**PF3D7_0727800 – Cation transporting ATPase, putative in Plasmodium falciparum**

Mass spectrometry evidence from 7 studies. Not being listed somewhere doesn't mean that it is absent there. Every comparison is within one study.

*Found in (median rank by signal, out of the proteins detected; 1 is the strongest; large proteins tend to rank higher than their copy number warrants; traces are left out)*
cultured cells (Plasmodium falciparum with Homo sapiens)	rank 510 of 2500 (1 study)
gametocytes	rank 910 of 4300 (1 study)
asexual blood stage (Plasmodium falciparum with Homo sapiens)	rank 1600 of 5900 (1 study)
stage V gametocytes	rank 1100 of 2300 (1 study)
cultured cells	rank 1500 of 3800 (2 studies, 1200 to 1700)

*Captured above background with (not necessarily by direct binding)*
rapalog-induced miniTurbo recruitment to PfVAP vs no rapalog — streptavidin pull-downs from Plasmodium falciparum 3D7 blood-stage parasites expressing 2xFKBP-PfVAP and FRB-miniTurbo — 3.6-fold (n=3)
PfSAMS-GFP-BirA pull-down vs wild-type NF54 control pull-down — streptavidin pull-downs from schizont-stage Plasmodium falciparum NF54 parasites cultured in human erythrocytes — quantified only in PfSAMS BioID (n=3)